== Tbcd, Tubulin-specific chaperone D, Rattus norvegicus ==

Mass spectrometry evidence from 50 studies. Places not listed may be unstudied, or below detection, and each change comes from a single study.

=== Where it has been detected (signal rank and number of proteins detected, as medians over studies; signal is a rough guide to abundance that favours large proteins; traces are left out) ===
- neurointermediate lobe of pituitary [#1100 of 7400 (2 studies, 980 to 1200)]
- cultured neuronal cells [#1200 of 6300 (1 study)]
- heart primordium [#1500 of 7200 (1 study)]
- medial prefrontal cortex [#1200 of 4500 (1 study)]
- cerebellar white matter [#1300 of 4900 (1 study)]
- nucleus accumbens [#1600 of 5900 (2 studies, 1400 to 1800)]
- trigeminal ganglion [#1400 of 4800 (1 study)]
- INS-1E cells [#1700 of 6300 (2 studies, 1000 to 2300)]
- cortical neurons [#1300 of 3300 (2 studies)]
- primitive heart tube [#1900 of 7100 (1 study)]
- oligodendrocyte precursor cells [#1300 of 3400 (1 study)]
- PC12 cells [#1400 of 3700 (2 studies, 1400 to 1500)]
- cerebellum molecular layer [#1700 of 5100 (1 study)]
- astrocytes [#1500 of 3700 (1 study)]
- frontal cortex [#1800 of 5800 (2 studies, 1400 to 2300)]
- kidney [#2200 of 7300 (3 studies, 2100 to 2500)]
- Sertoli cells [#1700 of 4400 (1 study)]
- lung [#2200 of 7600 (2 studies, 2100 to 2400)]
- hippocampus [#1800 of 4600 (6 studies, 1500 to 2300)]
- INS-1 cells [#1900 of 5000 (1 study)]
- spermatids [#1700 of 4200 (1 study)]
- cardiac fibroblasts [#1400 of 2800 (1 study)]
- medial amygdala [#1900 of 4500 (1 study)]
- left atrium [#2200 of 5600 (1 study)]
- right atrium [#2200 of 5700 (1 study)]
- cerebral cortex [#1800 of 3900 (1 study)]
- spermatocytes [#1900 of 4300 (1 study)]
- thymus [#1800 of 3800 (1 study)]
- RCS cells [#1800 of 3400 (1 study)]
- cardiomyocytes [#2100 of 4200 (2 studies, 1700 to 2600)]
- left ventricle [#2400 of 5400 (1 study)]
- right ventricle [#2400 of 5300 (1 study)]
- NR8383 cells [#2600 of 6000 (1 study)]
- liver [#2600 of 5400 (2 studies, 2200 to 3100)]
- testis [#2700 of 5600 (1 study)]
- spinal cord [#3000 of 6700 (2 studies, 2800 to 3200)]
- heart [#2800 of 5500 (4 studies, 600 to 3000)]
- prostate [#2300 of 3900 (1 study)]
- heart left ventricle [#2200 of 3300 (2 studies, 2200 to 2300)]
- kidney tubules [#3000 of 5900 (1 study)]
- neocortex [#2300 of 3300 (1 study)]
- brain [#2500 of 3900 (3 studies, 2300 to 2800)]
- glomerulus [#3300 of 6200 (1 study)]
- bone marrow mesenchymal stromal cells [#4600 of 7300 (1 study)]

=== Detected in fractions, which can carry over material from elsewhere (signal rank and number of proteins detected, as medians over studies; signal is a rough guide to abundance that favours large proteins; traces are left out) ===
- INS-1E cells, cytoplasm [#1000 of 6800 (1 study)]
- frontal cortex, synaptosomes [#1700 of 6700 (1 study)]

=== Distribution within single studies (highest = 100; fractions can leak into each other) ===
- fractions of INS-1E cells: cytoplasm 100, whole 30, membranes 1, nucleus 1

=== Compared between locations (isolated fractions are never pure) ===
- Rattus norvegicus INS-1E cells | cytoplasm vs total lysate | 2.6-fold higher (n=3)
- Rattus norvegicus INS-1E cells | membrane fraction vs total lysate | 24-fold lower (n=3)
- Rattus norvegicus INS-1E cells | nucleus vs total lysate | 27-fold lower (n=3)